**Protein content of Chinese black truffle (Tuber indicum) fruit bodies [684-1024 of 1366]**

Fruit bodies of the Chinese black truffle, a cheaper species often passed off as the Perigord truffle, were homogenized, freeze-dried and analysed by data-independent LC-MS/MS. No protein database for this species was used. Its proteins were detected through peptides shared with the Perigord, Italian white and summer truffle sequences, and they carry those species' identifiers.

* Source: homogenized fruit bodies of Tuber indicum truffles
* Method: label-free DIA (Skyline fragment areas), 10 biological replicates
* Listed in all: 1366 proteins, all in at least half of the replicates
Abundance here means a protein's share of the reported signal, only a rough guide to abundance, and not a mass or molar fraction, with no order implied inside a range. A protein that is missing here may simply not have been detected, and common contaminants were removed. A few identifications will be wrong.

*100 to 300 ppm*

| gene | accession | protein name |
| --- | --- | --- |
| ADK1 | A0A317SEM8 | Adenylate kinase |
| C7212DRAFT_161111 | A0A317T1U0 | beta-glucosidase |
| C7212DRAFT_171062 | A0A317T4K3 | Pkinase-domain-containing protein |
| C7212DRAFT_174162 | A0A317SSP3 | NAD-specific glutamate dehydrogenase |
| C7212DRAFT_178860 | A0A317SSU1 | Transcription factor hoxa13 |
| C7212DRAFT_187984 | A0A317SUD8 | Multifunctional fusion protein |
| C7212DRAFT_188431 | A0A317SRJ0 | Meiotic expression up-regulated protein 6 PH domain-containing protein |
| C7212DRAFT_195102 | A0A317SNW1 | HMG box domain-containing protein |
| C7212DRAFT_196855 | A0A317SPF0 | Dipeptidase |
| C7212DRAFT_199926 | A0A317SVF6 | Uncharacterized protein |
| C7212DRAFT_200863 | A0A317SLA7 | WSC-domain-containing protein |
| C7212DRAFT_205584 | A0A317SMZ9 | HMA domain-containing protein |
| C7212DRAFT_211922 | A0A317SIP6 | Enolase |
| C7212DRAFT_213362 | A0A317SHK3 | Zincin |
| C7212DRAFT_220995 | A0A317SJY3 | Uncharacterized protein |
| C7212DRAFT_228907 | A0A317SF00 | S-adenosyl-L-methionine-dependent methyltransferase |
| C7212DRAFT_229080 | A0A317SCJ5 | ATP-dependent RNA helicase DED1 |
| C7212DRAFT_272517 | A0A317SXM7 | UTP--glucose-1-phosphate uridylyltransferase |
| C7212DRAFT_273099 | A0A317SZA7 | 60S acidic ribosomal protein P0 |
| C7212DRAFT_274667 | A0A317T1J3 | Di-copper centre-containing protein |
| C7212DRAFT_280459 | A0A317SNC0 | P-loop containing nucleoside triphosphate hydrolase protein |
| C7212DRAFT_281578 | A0A317SMS9 | Succinate--CoA ligase [ADP-forming] subunit alpha, mitochondrial |
| C7212DRAFT_283283 | A0A317SHX7 | acetyl-CoA C-acetyltransferase |
| C7212DRAFT_284889 | A0A317SF84 | Proteasome subunit alpha type |
| C7212DRAFT_287371 | A0A317SBV7 | Zinc finger CHCC-type domain-containing protein |
| C7212DRAFT_287833 | A0A317SDK0 | Ubiquitin 3 binding protein But2 C-terminal domain-containing protein |
| C7212DRAFT_287949 | A0A317SD13 | Carboxypeptidase |
| C7212DRAFT_288257 | A0A317SY00 | Cytochrome c oxidase subunit 4, mitochondrial |
| C7212DRAFT_288411 | A0A317SY04 | Translocase of outer membrane 40 kDa subunit |
| C7212DRAFT_289309 | A0A317T3U5 | Mid2 domain-containing protein |
| C7212DRAFT_291249 | A0A317T159 | VWFA domain-containing protein |
| C7212DRAFT_292629 | A0A317STJ0 | Kinase |
| C7212DRAFT_295898 | A0A317SR31 | 5-oxoprolinase |
| C7212DRAFT_297859 | A0A317SN53 | Elongation factor 2 |
| C7212DRAFT_300039 | A0A317SJ19 | GroES-like protein |
| C7212DRAFT_300863 | A0A317SFV4 | Amine oxidase |
| C7212DRAFT_301209 | A0A317SHP8 | ATP synthase subunit 5, mitochondrial |
| C7212DRAFT_304044 | A0A317SXU6 | V-type proton ATPase subunit G |
| C7212DRAFT_304733 | A0A317SZZ4 | calcium/calmodulin-dependent protein kinase |
| C7212DRAFT_305008 | A0A317SX58 | fumarate reductase (NADH) |
| C7212DRAFT_305739 | A0A317T085 | Endoplasmic reticulum transmembrane protein |
| C7212DRAFT_305823 | A0A317T1U9 | NAD(P)-binding protein |
| C7212DRAFT_306853 | A0A317T220 | GroES-like protein |
| C7212DRAFT_307754 | A0A317SZR8 | Succinate dehydrogenase [ubiquinone] iron-sulfur subunit, mitochondrial |
| C7212DRAFT_308953 | A0A317SXV4 | Delta-aminolevulinic acid dehydratase |
| C7212DRAFT_310094 | A0A317SYF6 | NAD(P)-binding protein |
| C7212DRAFT_312681 | A0A317SUD0 | AAA+ ATPase domain-containing protein |
| C7212DRAFT_313708 | A0A317ST29 | Rho GDP-dissociation inhibitor |
| C7212DRAFT_314029 | A0A317STR1 | FAD/NAD(P)-binding domain-containing protein |
| C7212DRAFT_315651 | A0A317SVE3 | Chaperone/heat shock protein Hsp12 |
| C7212DRAFT_316726 | A0A317SRW7 | 4-aminobutyrate aminotransferase |
| C7212DRAFT_319110 | A0A317SR99 | HSP20-like chaperone |
| C7212DRAFT_320648 | A0A317SMH4 | Uncharacterized protein |
| C7212DRAFT_320953 | A0A317SRE3 | 60S ribosomal protein L7 |
| C7212DRAFT_320994 | A0A317SRG4 | Phosphatidylglycerol/phosphatidylinositol transfer protein |
| C7212DRAFT_321611 | A0A317SR22 | Ubiquitin carboxyl-terminal hydrolase |
| C7212DRAFT_321866 | A0A317SPG3 | Ribosomal protein L38e |
| C7212DRAFT_323580 | A0A317SY56 | Translin |
| C7212DRAFT_325901 | A0A317SN42 | Pyruvate kinase |
| C7212DRAFT_326297 | A0A317SPN1 | Inhibitor I9 domain-containing protein |
| C7212DRAFT_326638 | A0A317SKS0 | Asp-domain-containing protein |
| C7212DRAFT_329617 | A0A317SHV0 | Glyceraldehyde-3-phosphate dehydrogenase |
| C7212DRAFT_330499 | A0A317SIE9 | Uncharacterized protein |
| C7212DRAFT_332263 | A0A317SG47 | S-adenosylmethionine synthase |
| C7212DRAFT_333098 | A0A317SG98 | Fructose-bisphosphate aldolase |
| C7212DRAFT_333101 | A0A317SIV6 | Triosephosphate isomerase |
| C7212DRAFT_333700 | A0A317SHZ3 | Rhodanese-like protein |
| C7212DRAFT_333980 | A0A317SFX4 | Glutathione S-transferase omega-like 2 |
| C7212DRAFT_335278 | A0A317SED8 | Redoxin |
| C7212DRAFT_336925 | A0A317SEI9 | Peptidyl-prolyl cis-trans isomerase |
| C7212DRAFT_337565 | A0A317SCM4 | acetylornithine transaminase |
| C7212DRAFT_341038 | A0A317T2J6 | NACHT domain-containing protein |
| C7212DRAFT_342624 | A0A317SWF5 | 6,7-dimethyl-8-ribityllumazine synthase |
| C7212DRAFT_344456 | A0A317SNC1 | Phosphoglycerate kinase |
| C7212DRAFT_344856 | A0A317SM86 | Uncharacterized protein |
| C7212DRAFT_345614 | A0A317SKN6 | Peptide hydrolase |
| C7212DRAFT_346532 | A0A317SK45 | Heat shock protein 70 |
| C7212DRAFT_349615 | A0A317T0B8 | Translationally-controlled tumor protein homolog |
| C7212DRAFT_349687 | A0A317T0J5 | Inorganic pyrophosphatase |
| C7212DRAFT_351099 | A0A317SWQ3 | Carbohydrate-Binding Module Family 18/Copper radical oxidase |
| C7212DRAFT_351109 | A0A317SUY0 | Alkaline phosphatase |
| C7212DRAFT_353420 | A0A317SLC8 | VWFA domain-containing protein |
| C7212DRAFT_353573 | A0A317SHJ3 | Acetyltransferase component of pyruvate dehydrogenase complex |
| C7212DRAFT_353789 | A0A317SJ64 | L-lactate dehydrogenase (cytochrome) |
| C7212DRAFT_355347 | A0A317SXV3 | Actin binding protein |
| C7212DRAFT_356624 | A0A317SZC3 | Zn-dependent exopeptidase |
| C7212DRAFT_356820 | A0A317STR6 | ARM repeat-containing protein |
| C7212DRAFT_358712 | A0A317SKA6 | Aminopeptidase |
| C7212DRAFT_359369 | A0A317SGU1 | Bicupin, oxalate decarboxylase/oxidase |
| C7212DRAFT_359685 | A0A317SFD2 | tyrosinase |
| C7212DRAFT_360242 | A0A317SFP9 | RPEL repeat protein |
| C7212DRAFT_361832 | A0A317SXK3 | DNase I-like protein |
| C7212DRAFT_361910 | A0A317SYL8 | Pre-mRNA-processing factor 19 |
| C7212DRAFT_362269 | A0A317SZ33 | Serine/threonine-protein phosphatase |
| C7212DRAFT_364509 | A0A317SMW0 | CYTH domain-containing protein |
| C7212DRAFT_365176 | A0A317SIM3 | Biogenesis of lysosome-related organelles complex 1 subunit CNL1 |
| C7212DRAFT_367289 | A0A317SHY5 | T6SS Phospholipase effector Tle1-like catalytic domain-containing protein |
| cprA | D5G949 | NADPH--cytochrome P450 reductase |
| cyn1 | A0A317T2R2 | Cyanate hydratase |
| GSTUAT00000014001 | A0A292QAE7 | Uncharacterized protein |
| GSTUAT00000058001 | A0A292Q9M5 | Protein transport protein BOS1 |
| GSTUAT00000102001 | A0A292QA11 | Large ribosomal subunit protein uL4 C-terminal domain-containing protein |
| GSTUAT00000318001 | A0A292Q9H3 | CAP20-like protein |
| GSTUAT00000399001 | A0A292Q6Q7 | J domain-containing protein |
| GSTUAT00000428001 | A0A292Q966 | Altered inheritance of mitochondria protein 6 |
| GSTUAT00000478001 | A0A292Q9P2 | NADP-dependent oxidoreductase domain-containing protein |
| GSTUAT00000559001 | A0A292Q675 | Activator of Hsp90 ATPase AHSA1-like N-terminal domain-containing protein |
| GSTUAT00000561001 | A0A292Q7B6 | Carboxypeptidase |
| GSTUAT00000563001 | A0A292Q698 | NADH dehydrogenase [ubiquinone] flavoprotein 1, mitochondrial |
| GSTUAT00000593001 | A0A292Q6C5 | FAD-binding PCMH-type domain-containing protein |
| GSTUAT00000606001 | A0A292Q6I1 | AMP-activated protein kinase glycogen-binding domain-containing protein |
| GSTUAT00000656001 | A0A292Q611 | FCP1 homology domain-containing protein |
| GSTUAT00000758001 | A0A292Q865 | Ubiquitin-like domain-containing protein |
| GSTUAT00000913001 | A0A292Q5J4 | Uncharacterized protein |
| GSTUAT00000920001 | A0A292Q5F8 | Leukotriene A(4) hydrolase |
| GSTUAT00000991001 | A0A292Q759 | Dolichol-phosphate mannosyltransferase subunit 1 |
| GSTUAT00001032001 | A0A292Q561 | 2-oxoglutarate reductase |
| GSTUAT00001036001 | A0A292Q5A3 | methionine--tRNA ligase |
| GSTUAT00001125001 | A0A292Q806 | RRM domain-containing protein |
| GSTUAT00001141001 | A0A292Q500 | BAR domain-containing protein |
| GSTUAT00001166001 | A0A292Q6E2 | Glycosyl transferase family 3 domain-containing protein |
| GSTUAT00001487001 | A0A292Q3P8 | Glycylpeptide N-tetradecanoyltransferase |
| GSTUAT00001620001 | A0A292Q6H6 | Cytochrome b-c1 complex subunit Rieske, mitochondrial |
| GSTUAT00001759001 | A0A292Q2L7 | V-type proton ATPase subunit a |
| GSTUAT00001773001 | A0A292Q5L5 | ATPase V1 complex subunit H C-terminal domain-containing protein |
| GSTUAT00001774001 | A0A292Q3L9 | PCI domain-containing protein |
| GSTUAT00001867001 | A0A292Q640 | Guanine nucleotide-binding protein subunit alpha |
| GSTUAT00001958001 | A0A292Q4B3 | Phosphatidylinositol-specific phospholipase C X domain-containing protein |
| GSTUAT00002046001 | A0A292Q4E7 | Dienelactone hydrolase domain-containing protein |
| GSTUAT00002116001 | A0A292Q466 | Presequence protease, mitochondrial |
| GSTUAT00002150001 | A0A292Q1X5 | UBX domain-containing protein |
| GSTUAT00002214001 | A0A292Q1M2 | Eukaryotic translation initiation factor 3 subunit D |
| GSTUAT00002229001 | A0A292Q2Q5 | Succinate--CoA ligase [ADP-forming] subunit alpha, mitochondrial |
| GSTUAT00002232001 | A0A292Q4X9 | 40S ribosomal protein S22 |
| GSTUAT00002326001 | A0A292Q4P0 | Mitochondrial thiamine pyrophosphate carrier 1 |
| GSTUAT00002327001 | A0A292Q423 | Peptidase S8/S53 domain-containing protein |
| GSTUAT00002382001 | A0A292Q1Z7 | T-complex protein 1 subunit delta |
| GSTUAT00002391001 | A0A292Q3Z3 | t-SNARE coiled-coil homology domain-containing protein |
| GSTUAT00002411001 | A0A292Q413 | Branched-chain-amino-acid aminotransferase |
| GSTUAT00002538001 | A0A292Q0G0 | asparagine--tRNA ligase |
| GSTUAT00002614001 | A0A292Q1S2 | Autophagy-related protein |
| GSTUAT00002663001 | A0A292Q070 | 3-deoxy-7-phosphoheptulonate synthase |
| GSTUAT00002687001 | A0A292Q3F1 | Peptidyl-prolyl cis-trans isomerase |
| GSTUAT00002693001 | A0A292Q0A1 | Uncharacterized protein |
| GSTUAT00002920001 | A0A292Q206 | Uncharacterized protein |
| GSTUAT00002931001 | A0A292PZM1 | Adenylosuccinate lyase |
| GSTUAT00002952001 | A0A292Q300 | Proteasome subunit alpha type |
| GSTUAT00002959001 | A0A292Q0W2 | Enoyl reductase (ER) domain-containing protein |
| GSTUAT00003038001 | A0A292PZ82 | Glucose-methanol-choline oxidoreductase N-terminal domain-containing protein |
| GSTUAT00003063001 | A0A292Q254 | Pyruvate kinase |
| GSTUAT00003082001 | A0A292PZ16 | 40S ribosomal protein S12 |
| GSTUAT00003103001 | A0A292Q292 | Hyaluronan/mRNA-binding protein domain-containing protein |
| GSTUAT00003229001 | A0A292Q1T0 | K Homology domain-containing protein |
| GSTUAT00003271001 | A0A292PYM0 | F-box domain-containing protein |
| GSTUAT00003406001 | A0A292Q078 | Rhodanese domain-containing protein |
| GSTUAT00003433001 | A0A292Q0R1 | Amine oxidase |
| GSTUAT00003451001 | A0A292PY40 | D-isomer specific 2-hydroxyacid dehydrogenase NAD-binding domain-containing protein |
| GSTUAT00003453001 | A0A292Q0T0 | Aldehyde dehydrogenase domain-containing protein |
| GSTUAT00003491001 | A0A292Q057 | protein disulfide-isomerase |
| GSTUAT00003672001 | A0A292PX83 | 4-aminobutyrate aminotransferase |
| GSTUAT00003855001 | A0A292Q084 | Ribosome maturation protein SDO1/SBDS N-terminal domain-containing protein |
| GSTUAT00003983001 | A0A292PYZ6 | Imidazoleglycerol-phosphate dehydratase |
| GSTUAT00004090001 | A0A292PZC1 | NADH-quinone oxidoreductase subunit D domain-containing protein |
| GSTUAT00004105001 | A0A292PYZ5 | Proteasome activator subunit 4 |
| GSTUAT00004113001 | A0A292PZ71 | RPEL repeat protein |
| GSTUAT00004119001 | A0A292PW65 | MICOS complex subunit MIC60 |
| GSTUAT00004156001 | A0A292PY36 | J domain-containing protein |
| GSTUAT00004212001 | A0A292PZC8 | NADP-dependent oxidoreductase domain-containing protein |
| GSTUAT00004273001 | A0A292PVT3 | Cobalamin-independent methionine synthase MetE C-terminal/archaeal domain-containing protein |
| GSTUAT00004322001 | A0A292PWS6 | Mitochondrial outer membrane protein porin |
| GSTUAT00004348001 | A0A292PWQ8 | Mannose-1-phosphate guanyltransferase |
| GSTUAT00004380001 | A0A292PYN4 | Glyceraldehyde-3-phosphate dehydrogenase |
| GSTUAT00004425001 | A0A292PY98 | Vesicular-fusion protein SEC17 |
| GSTUAT00004443001 | A0A292PXI5 | Adenosine kinase |
| GSTUAT00004445001 | A0A292PXS4 | Fatty acid synthase subunit alpha |
| GSTUAT00004584001 | A0A292PY06 | Cytochrome b-c1 complex subunit 2, mitochondrial |
| GSTUAT00004660001 | A0A292PXL3 | Histone H1 |
| GSTUAT00004684001 | A0A292PXV1 | 4-hydroxyphenylpyruvate dioxygenase |
| GSTUAT00004716001 | A0A292PXQ7 | Ribosomal eL28/Mak16 domain-containing protein |
| GSTUAT00004959001 | A0A292PWC3 | Diphosphomevalonate decarboxylase |
| GSTUAT00004983001 | A0A292PTL7 | Acyl-CoA dehydrogenase NM domain-like protein |
| GSTUAT00005091001 | A0A292PW09 | ATP-grasp domain-containing protein |
| GSTUAT00005216001 | A0A292PT46 | Mitochondrial import inner membrane translocase subunit |
| GSTUAT00005237001 | A0A292PV08 | Carboxypeptidase |
| GSTUAT00005248001 | A0A292PSM5 | ATP synthase subunit d, mitochondrial |
| GSTUAT00005251001 | A0A292PV90 | Coatomer subunit beta' |
| GSTUAT00005268001 | A0A292PSP3 | Phenylalanine--tRNA ligase alpha subunit |
| GSTUAT00005281001 | A0A292PVB8 | NAD-dependent epimerase/dehydratase domain-containing protein |
| GSTUAT00005314001 | A0A292PVR2 | Septin-type G domain-containing protein |
| GSTUAT00005322001 | A0A292PVB2 | GOLD domain-containing protein |
| GSTUAT00005404001 | A0A292PVP3 | FAS1 domain-containing protein |
| GSTUAT00005535001 | A0A292PV38 | FAS1 domain-containing protein |
| GSTUAT00005556001 | A0A292PTC3 | Uncharacterized protein |
| GSTUAT00005639001 | A0A292PRU0 | T-complex protein 1 subunit alpha |
| GSTUAT00005720001 | A0A292PUL0 | Proteasome subunit alpha type |
| GSTUAT00005731001 | A0A292PST2 | J domain-containing protein |
| GSTUAT00005736001 | A0A292PRL1 | Uroporphyrinogen decarboxylase |
| GSTUAT00005744001 | A0A292PUQ6 | 60S acidic ribosomal protein P0 |
| GSTUAT00005754001 | A0A292PUR0 | NAD(P)-binding domain-containing protein |
| GSTUAT00005872001 | A0A292PR60 | Uncharacterized protein |
| GSTUAT00005902001 | A0A292PQR1 | Uncharacterized protein |
| GSTUAT00005935001 | A0A292PTH6 | ATP-dependent 6-phosphofructokinase |
| GSTUAT00006163001 | A0A292PTD5 | 3-hydroxyisobutyryl-CoA hydrolase |
| GSTUAT00006247001 | A0A292PTA4 | Protein SDS23 |
| GSTUAT00006250001 | A0A292PTA5 | Protein kinase domain-containing protein |
| GSTUAT00006294001 | A0A292PPU4 | peptidylprolyl isomerase |
| GSTUAT00006314001 | A0A292PPW3 | Alpha-aminoadipate reductase |
| GSTUAT00006344001 | A0A292PSU8 | Protein-serine/threonine kinase |
| GSTUAT00006377001 | A0A292PPW8 | Protein transport protein SEC31 |
| GSTUAT00006383001 | A0A292PSQ9 | CENP-V/GFA domain-containing protein |
| GSTUAT00006484001 | A0A292PP75 | Malate synthase |
| GSTUAT00006494001 | A0A292PNZ5 | Complex III subunit 7 |
| GSTUAT00006554001 | A0A292PNX6 | glucokinase |
| GSTUAT00006641001 | A0A292PRG3 | Gfo/Idh/MocA-like oxidoreductase N-terminal domain-containing protein |
| GSTUAT00006698001 | A0A292PRX0 | FAD-binding PCMH-type domain-containing protein |
| GSTUAT00006756001 | A0A292PR98 | serine--tRNA ligase |
| GSTUAT00006761001 | A0A292PRQ7 | DNA replication licensing factor MCM2 |
| GSTUAT00006766001 | A0A292PRA7 | Isoleucine--tRNA ligase, cytoplasmic |
| GSTUAT00006797001 | A0A292PRI9 | SWIRM-domain-containing protein |
| GSTUAT00006837001 | A0A292PRN0 | Coatomer subunit beta |
| GSTUAT00006979001 | A0A292PR06 | Autophagy-related protein 27 |
| GSTUAT00006987001 | A0A292PQN2 | Importin N-terminal domain-containing protein |
| GSTUAT00006988001 | A0A292PN04 | Actin-like ATPase domain-containing protein |
| GSTUAT00007183001 | A0A292PMF3 | aldehyde dehydrogenase (NAD(+)) |
| GSTUAT00007195001 | A0A292PPM4 | Peptide hydrolase |
| GSTUAT00007215001 | A0A292PQH2 | Pyrroloquinoline quinone-dependent pyranose dehydrogenase beta-propeller domain-containing protein |
| GSTUAT00007244001 | A0A292PQC0 | Uncharacterized protein |
| GSTUAT00007266001 | A0A292PPB6 | Translocase of outer membrane 40 kDa subunit |
| GSTUAT00007286001 | A0A292PPD7 | 60S acidic ribosomal protein P2 |
| GSTUAT00007329001 | A0A292PN85 | Agmatinase |
| GSTUAT00007462001 | A0A292PLA3 | DNA replication licensing factor MCM5 |
| GSTUAT00007550001 | A0A292PPE2 | Cytochrome b5 heme-binding domain-containing protein |
| GSTUAT00007585001 | A0A292PL01 | Uncharacterized protein |
| GSTUAT00007613001 | A0A292PKW3 | Nucleoporin Nup133/Nup155-like N-terminal domain-containing protein |
| GSTUAT00007653001 | A0A292PL43 | Ketoreductase domain-containing protein |
| GSTUAT00007657001 | A0A292PP51 | Thioredoxin domain-containing protein |
| GSTUAT00007681001 | A0A292PNZ2 | UDP-N-acetylglucosamine diphosphorylase |
| GSTUAT00007825001 | A0A292PMR8 | Homoserine dehydrogenase |
| GSTUAT00007835001 | A0A292PMS8 | Glucose-6-phosphate isomerase |
| GSTUAT00007893001 | A0A292PNG0 | Uncharacterized protein |
| GSTUAT00007944001 | A0A292PLF4 | Enoyl reductase (ER) domain-containing protein |
| GSTUAT00008024001 | A0A292PMR0 | P-loop containing nucleoside triphosphate hydrolase protein |
| GSTUAT00008080001 | A0A292PMW9 | Uncharacterized protein |
| GSTUAT00008137001 | A0A292PJX7 | DUF7871 domain-containing protein |
| GSTUAT00008172001 | A0A292PKW2 | fructose-2,6-bisphosphate 2-phosphatase |
| GSTUAT00008237001 | A0A292PKM5 | Proteasome subunit beta |
| GSTUAT00008257001 | A0A292PMD1 | RRM domain-containing protein |
| GSTUAT00008302001 | A0A292PJB4 | Uncharacterized protein |
| GSTUAT00008335001 | A0A292PM68 | Actin-related protein 2/3 complex subunit |
| GSTUAT00008654001 | A0A292PLA9 | dihydrolipoyllysine-residue (2-methylpropanoyl)transferase |
| GSTUAT00008677001 | A0A292PKK7 | PCI domain-containing protein |
| GSTUAT00008765001 | A0A292PKX6 | amidase |
| GSTUAT00008808001 | A0A292PKT0 | KARI N-terminal Rossmann domain-containing protein |
| GSTUAT00008875001 | A0A292PKM6 | 6-phosphogluconolactonase |
| GSTUAT00008931001 | A0A292PJW0 | Aminomethyltransferase |
| GSTUAT00008957001 | A0A292PI81 | NodB homology domain-containing protein |
| GSTUAT00009051001 | A0A292PI38 | Uncharacterized protein |
| GSTUAT00009081001 | A0A292PI02 | Uncharacterized protein |
| GSTUAT00009147001 | A0A292PJX6 | Tryptophan synthase |
| GSTUAT00009215001 | A0A292PJ07 | RNB domain-containing protein |
| GSTUM_00000227001 | D5G507 | Peptide hydrolase |
| GSTUM_00000346001 | D5G579 | Adenylosuccinate lyase |
| GSTUM_00000424001 | D5GBC7 | Glucose-6-phosphate 1-epimerase |
| GSTUM_00000459001 | D5GBG2 | Proteasome subunit beta |
| GSTUM_00000508001 | D5GBI1 | Sorting nexin-3 |
| GSTUM_00000601001 | D5GC63 | (Perigord truffle) hypothetical protein |
| GSTUM_00000853001 | D5GCX5 | Carbamoyl phosphate synthase arginine-specific large chain, mitochondrial |
| GSTUM_00000969001 | D5GD45 | Branched-chain-amino-acid aminotransferase |
| GSTUM_00001620001 | D5G5Y0 | (Perigord truffle) hypothetical protein |
| GSTUM_00001781001 | D5G657 | (Perigord truffle) hypothetical protein |
| GSTUM_00001999001 | D5GG85 | (Perigord truffle) hypothetical protein |
| GSTUM_00002097001 | D5G6L6 | (Perigord truffle) hypothetical protein |
| GSTUM_00002166001 | D5G6Q4 | ATP synthase subunit delta, mitochondrial |
| GSTUM_00002301001 | D5G6V8 | Flavin-containing monooxygenase 1 |
| GSTUM_00002616001 | D5G7X3 | (Perigord truffle) hypothetical protein |
| GSTUM_00002716001 | D5G820 | Lysine--tRNA ligase |
| GSTUM_00002751001 | D5G802 | (Perigord truffle) hypothetical protein |
| GSTUM_00002790001 | D5G833 | (Perigord truffle) hypothetical protein |
| GSTUM_00002851001 | D5G8G2 | (Perigord truffle) hypothetical protein |
| GSTUM_00002995001 | D5G8L0 | Ubiquitin carboxyl-terminal hydrolase |
| GSTUM_00003489001 | D5GA12 | Multifunctional fusion protein |
| GSTUM_00003549001 | D5GA33 | (Perigord truffle) hypothetical protein |
| GSTUM_00003830001 | D5G3W6 | Cysteine synthase 1 |
| GSTUM_00003883001 | D5G400 | thioredoxin-dependent peroxiredoxin |
| GSTUM_00003888001 | D5G402 | Ornithine carbamoyltransferase, mitochondrial |
| GSTUM_00004188001 | D5G4K0 | Glutathione hydrolase |
| GSTUM_00004210001 | D5G4L4 | (Perigord truffle) hypothetical protein |
| GSTUM_00004381001 | D5G5K2 | H(+)-transporting two-sector ATPase |
| GSTUM_00004694001 | D5G7R7 | (Perigord truffle) hypothetical protein |
| GSTUM_00004922001 | D5G903 | (Perigord truffle) hypothetical protein |
| GSTUM_00004946001 | D5G918 | Eukaryotic translation initiation factor 3 subunit F |
| GSTUM_00005021001 | D5G9Q2 | (Perigord truffle) hypothetical protein |
| GSTUM_00005114001 | D5GAD7 | (Perigord truffle) hypothetical protein |
| GSTUM_00005187001 | D5GA91 | Mitochondrial import inner membrane translocase subunit |
| GSTUM_00005252001 | D5GAE7 | Diphosphomevalonate decarboxylase |
| GSTUM_00005369001 | D5GAZ2 | Clathrin heavy chain |
| GSTUM_00005424001 | D5GB33 | (Perigord truffle) hypothetical protein |
| GSTUM_00005527001 | D5GBQ8 | Ubiquitin carboxyl-terminal hydrolase |
| GSTUM_00005870001 | D5GCF8 | Carnitine O-acetyltransferase, mitochondrial |
| GSTUM_00006000001 | D5GCS7 | (Perigord truffle) hypothetical protein |
| GSTUM_00006295001 | D5GDV6 | argininosuccinate lyase |
| GSTUM_00006685001 | D5GF07 | Histone H3 |
| GSTUM_00007206001 | D5GG57 | Inosine-5'-monophosphate dehydrogenase |
| GSTUM_00007211001 | D5GG61 | (Perigord truffle) hypothetical protein |
| GSTUM_00007516001 | D5GGU4 | (Perigord truffle) hypothetical protein |
| GSTUM_00007611001 | D5GGY1 | GCS light chain |
| GSTUM_00007655001 | D5GH16 | (Perigord truffle) hypothetical protein |
| GSTUM_00007732001 | D5GHB3 | (Perigord truffle) hypothetical protein |
| GSTUM_00007956001 | D5GHK2 | protein disulfide-isomerase |
| GSTUM_00008020001 | D5GHS9 | 2,3-bisphosphoglycerate-independent phosphoglycerate mutase |
| GSTUM_00008071001 | D5GHP2 | Probable Xaa-Pro aminopeptidase GSTUM_00008071001 |
| GSTUM_00008143001 | D5GHW1 | glucan endo-1,3-beta-D-glucosidase |
| GSTUM_00008144001 | D5GHW2 | (Perigord truffle) hypothetical protein |
| GSTUM_00008150001 | D5GHW5 | (Perigord truffle) hypothetical protein |
| GSTUM_00008224001 | D5GI12 | RNA helicase |
| GSTUM_00008390001 | D5GIA9 | (Perigord truffle) hypothetical protein |
| GSTUM_00008462001 | D5GIF2 | (Perigord truffle) hypothetical protein |
| GSTUM_00008601001 | D5GIP8 | methionine--tRNA ligase |
| GSTUM_00008666001 | D5GIT4 | (Perigord truffle) hypothetical protein |
| GSTUM_00008874001 | D5GJ78 | S-adenosylmethionine synthase |
| GSTUM_00008920001 | D5GJB2 | (Perigord truffle) hypothetical protein |
| GSTUM_00009564001 | D5GKH7 | CCT-beta |
| GSTUM_00009594001 | D5GKJ6 | Peptidyl-prolyl cis-trans isomerase |
| GSTUM_00010158001 | D5GLE5 | (Perigord truffle) hypothetical protein |
| GSTUM_00010251001 | D5GLK7 | Coronin |
| GSTUM_00010416001 | D5GLU1 | (Perigord truffle) hypothetical protein |
| GSTUM_00010508001 | D5GM35 | (Perigord truffle) hypothetical protein |
| GSTUM_00010538001 | D5GM59 | AMP deaminase |
| GSTUM_00010629001 | D5GMA9 | (Perigord truffle) hypothetical protein |
| GSTUM_00010671001 | D5GME4 | (Perigord truffle) hypothetical protein |
| GSTUM_00010690001 | D5GMG1 | Chorismate synthase |
| GSTUM_00011068001 | D5GN34 | (Perigord truffle) hypothetical protein |
| GSTUM_00011281001 | D5GNG5 | (Perigord truffle) hypothetical protein |
| GSTUM_00011432001 | D5GNQ9 | Obg-like ATPase 1 |
| GSTUM_00011577001 | D5GNX9 | acetyl-CoA C-acyltransferase |
| GSTUM_00011598001 | D5GNZ6 | (Perigord truffle) hypothetical protein |
| GSTUM_00011791001 | D5GPB7 | Delta-aminolevulinic acid dehydratase |
| GSTUM_00012191001 | D5GQ43 | (Perigord truffle) hypothetical protein |
| PIM1 | A0A317SG10 | Lon protease homolog, mitochondrial |
| SEY1 | A0A292Q973 | GB1/RHD3-type G domain-containing protein |
| TIF32 | D5GPY7 | Eukaryotic translation initiation factor 3 subunit A |